## VP26B (Vacuolar protein sorting 26-like protein B) in Sus scrofa [B6EAV3]

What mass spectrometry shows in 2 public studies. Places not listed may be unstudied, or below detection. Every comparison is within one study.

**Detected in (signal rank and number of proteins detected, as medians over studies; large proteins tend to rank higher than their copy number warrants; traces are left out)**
- kidney: #1400 of 3300 (1 study)
- stomach pylorus: #1900 of 3000 (1 study)
- ileum: #2200 of 3300 (1 study)
- cecum: #2400 of 3500 (1 study)